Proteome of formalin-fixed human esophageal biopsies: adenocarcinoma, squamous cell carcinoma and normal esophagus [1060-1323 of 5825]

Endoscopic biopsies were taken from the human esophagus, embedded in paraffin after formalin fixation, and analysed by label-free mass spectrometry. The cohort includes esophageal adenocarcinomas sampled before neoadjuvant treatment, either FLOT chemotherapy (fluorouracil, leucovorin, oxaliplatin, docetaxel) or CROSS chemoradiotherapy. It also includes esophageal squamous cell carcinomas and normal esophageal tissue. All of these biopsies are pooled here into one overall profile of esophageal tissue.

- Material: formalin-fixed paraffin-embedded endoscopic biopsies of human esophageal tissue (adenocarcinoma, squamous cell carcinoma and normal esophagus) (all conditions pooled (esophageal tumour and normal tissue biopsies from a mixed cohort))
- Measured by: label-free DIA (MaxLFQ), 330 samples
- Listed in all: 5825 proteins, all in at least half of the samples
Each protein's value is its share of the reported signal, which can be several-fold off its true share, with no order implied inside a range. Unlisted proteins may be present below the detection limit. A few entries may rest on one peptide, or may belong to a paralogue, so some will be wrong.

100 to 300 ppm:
ATP-binding cassette sub-family F member 1 (ABCF1) [Q8NE71]; Abl interactor 1 (ABI1) [Q8IZP0]; Acetyl-CoA acetyltransferase, mitochondrial (ACAT1) [P24752]; Apoptotic chromatin condensation inducer in the nucleus (ACIN1) [Q9UKV3]; ATP-citrate synthase (ACLY) [P53396]; Acyl-coenzyme A thioesterase 1 (ACOT1) [Q86TX2]; Acyl-coenzyme A thioesterase 9, mitochondrial (ACOT9) [Q9Y305]; Double-stranded RNA-specific adenosine deaminase (ADAR) [P55265]; Alpha-adducin (ADD1) [P35611]; Gamma-adducin (ADD3) [Q9UEY8]; Alcohol dehydrogenase 1C (ADH1C) [P00326]; S-adenosylhomocysteine hydrolase-like protein 1 (AHCYL1) [O43865]; A-kinase anchor protein 1, mitochondrial (AKAP1) [Q92667]; Aldo-keto reductase family 1 member B1 (AKR1B1) [P15121]; Methylmalonate-semialdehyde/malonate-semialdehyde dehydrogenase [acylating], mitochondrial (ALDH6A1) [Q02252]; Annexin A7 (ANXA7) [P20073]; Annexin A8-like protein 1 (ANXA8L1) [Q5VT79]; AP-1 complex subunit mu-2 (AP1M2) [Q9Y6Q5]; Apolipoprotein B-100 (APOB) [P04114]; Apolipoprotein L2 (APOL2) [Q9BQE5]; Arfaptin-1 (ARFIP1) [P53367]; V-type proton ATPase subunit B, brain isoform (ATP6V1B2) [P21281].
BolA-like protein 2 (BOLA2) [Q9H3K6]; eIF5-mimic protein 2 (BZW1) [Q7L1Q6]; Complement C1s subcomponent (C1S) [P09871]; Calcium-regulated heat-stable protein 1 (CARHSP1) [Q9Y2V2]; T-complex protein 1 subunit eta (CCT7) [Q99832]; CD44 antigen (CD44) [P16070]; Leukocyte surface antigen CD47 (CD47) [Q08722]; CD63 antigen (CD63) [P08962]; Chromodomain-helicase-DNA-binding protein 4 (CHD4) [Q14839]; Charged multivesicular body protein 1a (CHMP1A) [Q9HD42]; Galectin-10 (CLC) [Q05315]; Carboxymethylenebutenolidase homolog (CMBL) [Q96DG6]; CCR4-NOT transcription complex subunit 1 (CNOT1) [A5YKK6]; Collagen alpha-1(XIV) chain (COL14A1) [Q05707]; Coatomer subunit zeta-1 (COPZ1) [P61923]; Cytochrome c oxidase subunit 6B1 (COX6B1) [P14854]; Cleavage and polyadenylation specificity factor subunit 6 (CPSF6) [Q16630]; Cysteine-rich protein 2 (CRIP2) [P52943]; Beta/gamma crystallin domain-containing protein 1 (CRYBG1) [Q9Y4K1]; Quinone oxidoreductase (CRYZ) [Q08257]; Cullin-5 (CUL5) [Q93034]; NADH-cytochrome b5 reductase 1 (CYB5R1) [Q9UHQ9].
CYFIP-related Rac1 interactor B (CYRIB) [Q9NUQ9]; D-dopachrome decarboxylase (DDT) [P30046]; ATP-dependent RNA helicase DHX30 (DHX30) [Q7L2E3]; Desmocollin-2 (DSC2) [Q02487]; Desmocollin-3 (DSC3) [Q14574]; Desmoglein-2 (DSG2) [Q14126]; Dynein light chain 1, cytoplasmic (DYNLL1) [P63167]; Extracellular matrix protein 1 (ECM1) [Q16610]; Endothelial differentiation-related factor 1 (EDF1) [O60869]; EH domain-containing protein 1 (EHD1) [Q9H4M9]; Eukaryotic translation initiation factor 2 subunit 2 (EIF2S2) [P20042]; Eukaryotic translation initiation factor 3 subunit D (EIF3D) [O15371]; Eukaryotic translation initiation factor 3 subunit L (EIF3L) [Q9Y262]; Eukaryotic initiation factor 4A-II (EIF4A2) [Q14240]; Eukaryotic translation initiation factor 4E (EIF4E) [P06730]; Eukaryotic translation initiation factor 5 (EIF5) [P55010]; Elongin-B (ELOB) [Q15370]; Emerin (EMD) [P50402]; Ectonucleoside triphosphate diphosphohydrolase 1 (ENTPD1) [P49961]; Epidermal growth factor receptor kinase substrate 8-like protein 1 (EPS8L1) [Q8TE68]; Erlin-2 (ERLIN2) [O94905]; Coagulation factor XIII A chain (F13A1) [P00488].
Constitutive coactivator of PPAR-gamma-like protein 1 (FAM120A) [Q9NZB2]; Protein FAM162A (FAM162A) [Q96A26]; Phenylalanine--tRNA ligase alpha subunit (FARSA) [Q9Y285]; Peptidyl-prolyl cis-trans isomerase FKBP11 (FKBP11) [Q9NYL4]; Trifunctional purine biosynthetic protein adenosine-3 (GART) [P22102]; Stalled ribosome sensor GCN1 (GCN1) [Q92616]; Glutaredoxin-3 (GLRX3) [O76003]; Transmembrane glycoprotein NMB (GPNMB) [Q14956]; Glutathione peroxidase 2 (GPX2) [P18283]; Glyoxylate reductase/hydroxypyruvate reductase (GRHPR) [Q9UBQ7]; General transcription factor II-I (GTF2I) [P78347]; Host cell factor 1 (HCFC1) [P51610]; Beta-hexosaminidase subunit beta (HEXB) [P07686]; Adenosine 5'-monophosphoramidase HINT1 (HINT1) [P49773]; Signal peptide peptidase (HM13) [Q8TCT9]; Hippocalcin-like protein 1 (HPCAL1) [P37235]; Heat shock-related 70 kDa protein 2 (HSPA2) [P54652]; Heat shock 70 kDa protein 4 (HSPA4) [P34932]; Heat shock protein 105 kDa (HSPH1) [Q92598]; E3 ubiquitin-protein ligase HUWE1 (HUWE1) [Q7Z6Z7]; Immunoglobulin kappa variable 3D-20 (IGKV3D-20) [A0A0C4DH25]; Interleukin-1 receptor antagonist protein (IL1RN) [P18510].
Integrin-linked kinase-associated serine/threonine phosphatase 2C (ILKAP) [Q9H0C8]; Ras GTPase-activating-like protein IQGAP2 (IQGAP2) [Q13576]; Integrin beta-2 (ITGB2) [P05107]; Involucrin (IVL) [P07476]; Kininogen-1 (KNG1) [P01042]; Importin subunit alpha-4 (KPNA3) [O00505]; Laminin subunit alpha-5 (LAMA5) [O15230]; Leukotriene A-4 hydrolase (LTA4H) [P09960]; Acyl-protein thioesterase 1 (LYPLA1) [O75608]; Microtubule-associated protein 4 (MAP4) [P27816]; Mitogen-activated protein kinase 3 (MAPK3) [P27361]; Microtubule-associated protein RP/EB family member 1 (MAPRE1) [Q15691]; S-adenosylmethionine synthase isoform type-2 (MAT2A) [P31153]; DNA replication licensing factor MCM5 (MCM5) [P33992]; DNA replication licensing factor MCM6 (MCM6) [Q14566]; Large ribosomal subunit protein uL15m (MRPL15) [Q9P015]; Myosin light chain 3 (MYL3) [P08590]; Unconventional myosin-Id (MYO1D) [O94832]; Alpha-soluble NSF attachment protein (NAPA) [P54920]; Nck-associated protein 1 (NCKAP1) [Q9Y2A7]; Protein NDRG1 (NDRG1) [Q92597]; NADH dehydrogenase [ubiquinone] 1 alpha subcomplex subunit 10, mitochondrial (NDUFA10) [O95299].
NADH dehydrogenase [ubiquinone] 1 subunit C2 (NDUFC2) [O95298]; Protein NipSnap homolog 1 (NIPSNAP1) [Q9BPW8]; Deaminated glutathione amidase (NIT1) [Q86X76]; NAD(P) transhydrogenase, mitochondrial (NNT) [Q13423]; NSFL1 cofactor p47 (NSFL1C) [Q9UNZ2]; Nuclear migration protein nudC (NUDC) [Q9Y266]; 2'-5'-oligoadenylate synthase 3 (OAS3) [Q9Y6K5]; Platelet-activating factor acetylhydrolase IB subunit alpha2 (PAFAH1B2) [P68402]; Poly [ADP-ribose] polymerase 1 (PARP1) [P09874]; Pterin-4-alpha-carbinolamine dehydratase (PCBD1) [P61457]; 28 kDa heat- and acid-stable phosphoprotein (PDAP1) [Q13442]; Programmed cell death protein 4 (PDCD4) [Q53EL6]; Pepsin A-4 (PGA4/PGA3/PGA5) [P0DJD7]; Phosphoglycerate mutase 1 (PGAM1) [P18669]; Serine/threonine-protein phosphatase PGAM5, mitochondrial (PGAM5) [Q96HS1]; PHD finger-like domain-containing protein 5A (PHF5A) [Q7RTV0]; Polymeric immunoglobulin receptor (PIGR) [P01833]; Phosphatidylinositol transfer protein beta isoform (PITPNB) [P48739]; Phospholipase B-like 1 (PLBD1) [Q6P4A8]; Serine/threonine-protein phosphatase PP1-beta catalytic subunit (PPP1CB) [P62140]; RelA-associated inhibitor (PPP1R13L) [Q8WUF5]; Guanine nucleotide-exchange factor SEC12 (PREB) [Q9HCU5].
Bone marrow proteoglycan (PRG2) [P13727]; cAMP-dependent protein kinase catalytic subunit alpha (PRKACA) [P17612]; Prostaglandin E synthase 3 (PTGES3) [Q15185]; Prostaglandin G/H synthase 1 (PTGS1) [P23219]; Prothymosin alpha (PTMA) [P06454]; Serine/threonine-protein phosphatase 2A activator (PTPA) [Q15257]; Tyrosine-protein phosphatase non-receptor type 1 (PTPN1) [P18031]; Tyrosine-protein phosphatase non-receptor type 6 (PTPN6) [P29350]; Sulfhydryl oxidase 1 (QSOX1) [O00391]; Ras-related protein Rab-10 (RAB10) [P61026]; Ras-related protein Rab-27B (RAB27B) [O00194]; Ras-related protein Rab-8A (RAB8A) [P61006]; Ran-specific GTPase-activating protein (RANBP1) [P43487]; RNA-binding protein 4 (RBM4) [Q9BWF3]; Small ribosomal subunit protein eS17 (RPS17) [P08708]; Ribosomal protein eS27-like (RPS27L) [Q71UM5]; RuvB-like 1 (RUVBL1) [Q9Y265]; Protein S100-A12 (S100A12) [P80511]; Protein S100-A4 (S100A4) [P26447]; Sorting and assembly machinery component 50 homolog (SAMM50) [Q9Y512]; Protein transport protein Sec16A (SEC16A) [O15027]; Protein transport protein Sec24C (SEC24C) [P53992].
Septin-11 (SEPTIN11) [Q9NVA2]; Septin-2 (SEPTIN2) [Q15019]; Septin-8 (SEPTIN8) [Q92599]; Serpin B6 (SERPINB6) [P35237]; Sideroflexin-1 (SFXN1) [Q9H9B4]; Amino acid transporter heavy chain SLC3A2 (SLC3A2) [P08195]; SWI/SNF-related matrix-associated actin-dependent regulator of chromatin subfamily A member 5 (SMARCA5) [O60264]; U5 small nuclear ribonucleoprotein 40 kDa protein (SNRNP40) [Q96DI7]; Sorting nexin-9 (SNX9) [Q9Y5X1]; Spectrin alpha chain, erythrocytic 1 (SPTA1) [P02549]; Signal recognition particle 9 kDa protein (SRP9) [P49458]; Succinate--CoA ligase [GDP-forming] subunit beta, mitochondrial (SUCLG2) [Q96I99]; FACT complex subunit SPT16 (SUPT16H) [Q9Y5B9]; Synaptophysin-like protein 1 (SYPL1) [Q16563]; Thrombospondin-1 (THBS1) [P07996]; Calcium load-activated calcium channel (TMCO1) [Q9UM00]; Transmembrane emp24 domain-containing protein 2 (TMED2) [Q15363]; Transmembrane protein 43 (TMEM43) [Q9BTV4]; Transportin-1 (TNPO1) [Q92973]; Tropomyosin beta chain (TPM2) [P07951]; E3 ubiquitin-protein ligase TRIM21 (TRIM21) [P19474]; E3 ubiquitin/ISG15 ligase TRIM25 (TRIM25) [Q14258].
Translin (TSN) [Q15631]; Twinfilin-1 (TWF1) [Q12792]; Thioredoxin reductase 1, cytoplasmic (TXNRD1) [Q16881]; Ubiquitin-conjugating enzyme E2 D3 (UBE2D3/UBE2D2) [P61077]; UDP-glucose 6-dehydrogenase (UGDH) [O60701]; UDP-glucose:glycoprotein glucosyltransferase 1 (UGGT1) [Q9NYU2]; UTP--glucose-1-phosphate uridylyltransferase (UGP2) [Q16851]; Regulator of nonsense transcripts 1 (UPF1) [Q92900]; Cytochrome b-c1 complex subunit 7 (UQCRB) [P14927]; Utrophin (UTRN) [P46939]; Vesicle-associated membrane protein 3 (VAMP3) [Q15836]; Vasodilator-stimulated phosphoprotein (VASP) [P50552]; Vacuolar protein sorting-associated protein VTA1 homolog (VTA1) [Q9NP79]; von Willebrand factor A domain-containing protein 5A (VWA5A) [O00534]; Zinc finger Ran-binding domain-containing protein 2 (ZRANB2) [O95218].

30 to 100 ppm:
Alpha-1B-glycoprotein (A1BG) [P04217]; Aladin (AAAS) [Q9NRG9]; Alanine--tRNA ligase, cytoplasmic (AARS1) [P49588]; sn-1-specific diacylglycerol lipase ABHD11 (ABHD11) [Q8NFV4]; Phosphatidylserine lipase ABHD16A (ABHD16A) [O95870]; Mitochondrial inner membrane m-AAA protease component AFG3L2 (AFG3L2) [Q9Y4W6]; Aflatoxin B1 aldehyde reductase member 2 (AKR7A2) [O43488]; Apolipoprotein E (APOE) [P02649]; Sodium/potassium-transporting ATPase subunit beta-3 (ATP1B3) [P54709]; V-type proton ATPase subunit G 1 (ATP6V1G1) [O75348]; Ribosome biogenesis protein BRX1 homolog (BRIX1) [Q8TDN6]; Multifunctional protein CAD (CAD) [P27708]; Peripheral plasma membrane protein CASK (CASK) [O14936]; Protein CDV3 homolog (CDV3) [Q9UKY7]; Cysteine and glycine-rich protein 2 (CSRP2) [Q16527]; ATP-dependent RNA helicase DDX42 (DDX42) [Q86XP3]; Disks large homolog 1 (DLG1) [Q12959]; Developmentally-regulated GTP-binding protein 1 (DRG1) [Q9Y295]; Eukaryotic translation initiation factor 1b (EIF1B/EIF1) [O60739]; Enhancer of rudimentary homolog (ERH) [P84090]; Oxaloacetate tautomerase FAHD1, mitochondrial (FAHD1) [Q6P587]; Protein FAM83H (FAM83H) [Q6ZRV2]; Peptidyl-prolyl cis-trans isomerase FKBP4 (FKBP4) [Q02790]; Growth factor receptor-bound protein 2 (GRB2) [P62993]; GrpE protein homolog 1, mitochondrial (GRPEL1) [Q9HAV7]; Glutathione S-transferase kappa 1 (GSTK1) [Q9Y2Q3]; 3-hydroxyisobutyryl-CoA hydrolase, mitochondrial (HIBCH) [Q6NVY1]; Histidine-rich glycoprotein (HRG) [P04196]; Immunoglobulin heavy variable 3-7 (IGHV3-7) [P01780].
Immunoglobulin kappa variable 1-5 (IGKV1-5) [P01602]; Integrin alpha-1 (ITGA1) [P56199]; Integrin alpha-V (ITGAV) [P06756]; U6 snRNA-associated Sm-like protein LSm4 (LSM4) [Q9Y4Z0]; Myristoylated alanine-rich C-kinase substrate (MARCKS) [P29966]; DNA replication licensing factor MCM2 (MCM2) [P49736]; NADP-dependent malic enzyme (ME1) [P48163]; MOB kinase activator 1B (MOB1B/MOB1A) [Q7L9L4]; Large ribosomal subunit protein bL19m (MRPL19) [P49406]; Myb-binding protein 1A (MYBBP1A) [Q9BQG0]; BOS complex subunit NCLN (NCLN) [Q969V3]; Cytochrome c oxidase subunit NDUFA4 (NDUFA4) [O00483]; NADH dehydrogenase [ubiquinone] 1 alpha subcomplex subunit 9, mitochondrial (NDUFA9) [Q16795]; NADH dehydrogenase [ubiquinone] 1 beta subcomplex subunit 8, mitochondrial (NDUFB8) [O95169]; Nuclear mitotic apparatus protein 1 (NUMA1) [Q14980]; Protein kinase C and casein kinase substrate in neurons protein 2 (PACSIN2) [Q9UNF0]; Choline-phosphate cytidylyltransferase A (PCYT1A) [P49585]; Protein disulfide-isomerase A5 (PDIA5) [Q14554]; 6-phosphogluconolactonase (PGLS) [O95336]; Phosphomannomutase 2 (PMM2) [O15305]; Protein phosphatase 1 regulatory subunit 7 (PPP1R7) [Q15435]; PRA1 family protein 2 (PRAF2) [O60831]; Protein regulator of cytokinesis 1 (PRC1) [O43663]; 26S proteasome non-ATPase regulatory subunit 1 (PSMD1) [Q99460]; 26S proteasome non-ATPase regulatory subunit 4 (PSMD4) [P55036]; Glycogen phosphorylase, liver form (PYGL) [P06737]; Ras-related protein Rab-27A (RAB27A) [P51159]; RNA-binding protein with multiple splicing (RBPMS) [Q93062]; RNA-binding protein RO60 (RO60) [P10155].
Rho-associated protein kinase 2 (ROCK2) [O75116]; Scaffold attachment factor B1 (SAFB) [Q15424]; Splicing factor 3A subunit 3 (SF3A3) [Q12874]; SWI/SNF complex subunit SMARCC2 (SMARCC2) [Q8TAQ2]; Sorbitol dehydrogenase (SORD) [Q00796]; Signal recognition particle receptor subunit alpha (SRPRA) [P08240]; Transcription elongation regulator 1 (TCERG1) [O14776]; Very-long-chain enoyl-CoA reductase (TECR) [Q9NZ01]; Transforming growth factor beta-1-induced transcript 1 protein (TGFB1I1) [O43294]; Tubulointerstitial nephritis antigen-like (TINAGL1) [Q9GZM7]; Mitochondrial import receptor subunit TOM70 (TOMM70) [O94826]; Ubiquitin-conjugating enzyme E2 L3 (UBE2L3) [P68036]; Ubiquitin-fold modifier 1 (UFM1) [P61960]; Vacuolar protein sorting-associated protein 29 (VPS29) [Q9UBQ0]; Tyrosine--tRNA ligase, cytoplasmic (YARS1) [P54577].